LYSA (Probable diaminopimelate decarboxylase, chloroplastic) in Oryza sativa

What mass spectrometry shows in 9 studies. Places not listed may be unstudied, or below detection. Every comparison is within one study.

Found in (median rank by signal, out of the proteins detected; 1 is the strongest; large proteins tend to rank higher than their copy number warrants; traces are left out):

- seed — no. 540 of 6000 (1 study)
- leaf — no. 600 of 6800 (6 studies, 440 to 1000)
- shoot (Oryza sativa with Rhizoctonia solani) — no. 670 of 4300 (1 study)
- shoot — no. 720 of 4300 (1 study)
- seedling — no. 890 of 4200 (1 study)
- leaf (Oryza sativa with Magnaporthe oryzae) — no. 690 of 2300 (1 study)
- anther — no. 660 of 1600 (1 study)

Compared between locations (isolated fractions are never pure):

- seed vs leaf [Oryza sativa]: 1.7-fold higher (n=3)